Arabidopsis thaliana CM1, Chorismate mutase 1, chloroplastic [P42738]

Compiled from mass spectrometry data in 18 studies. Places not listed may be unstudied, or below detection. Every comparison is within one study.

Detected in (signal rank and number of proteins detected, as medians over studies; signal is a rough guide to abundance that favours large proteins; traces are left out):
* whole plant | #2600 of 7700 (2 studies, 2300 to 2800)
* seedling | #2300 of 5800 (5 studies, 1500 to 3800)
* rosette | #2300 of 4600 (2 studies, 1900 to 2700)
* root | #3300 of 7800 (2 studies, 2600 to 4000)
* cultured cells | #2200 of 3100 (2 studies, 1900 to 2400)
* cell suspension culture | #3200 of 4800 (1 study)

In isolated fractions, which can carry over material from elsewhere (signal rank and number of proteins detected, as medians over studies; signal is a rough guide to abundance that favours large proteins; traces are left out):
* cell suspension culture, soluble fraction | #1600 of 6000 (1 study)

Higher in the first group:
* gun1-101 clpc1 double mutant (20 days) vs wild type (11 days) [seedlings of Arabidopsis thaliana Col-0]: 3.1× (n=3)
* 24 h white light vs 0 h (etiolated) [whole seedlings of Arabidopsis thaliana Col-0 grown 3 days in the dark]: 3.7× (n=3)
* 72 h white light vs 0 h (etiolated) [whole seedlings of Arabidopsis thaliana Col-0 grown 3 days in the dark]: 3.2× (n=3)
* 96 h white light vs 0 h (etiolated) [whole seedlings of Arabidopsis thaliana Col-0 grown 3 days in the dark]: 2.8× (n=3)
* light-grown vs dark-grown [Arabidopsis thaliana cell suspension cultures]: 1.9× (n=4)

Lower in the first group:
* pNHP1 line vs wild type [leaves of 28-day-old Arabidopsis thaliana plants]: 1.7× (n=3)
* pNHP2 line vs wild type [leaves of 28-day-old Arabidopsis thaliana plants]: 1.6× (n=3)
* carbon starvation vs control with carbon [Arabidopsis thaliana Col-0 plants]: 6× (n=4)
* carbon starvation vs control with carbon, in atg5 knockout [Arabidopsis thaliana plants]: quantified only in atg5 control (n=4)
* nitrogen starvation vs control with nitrogen, in atg5 knockout [Arabidopsis thaliana plants]: 1.9× (n=4)
* carbon starvation vs control with carbon, in atg7 knockout [Arabidopsis thaliana plants]: 28× (n=4)
* carbon starvation vs control with carbon, in atg8 nine-gene mutant [Arabidopsis thaliana plants]: quantified only in atg8 control (n=4)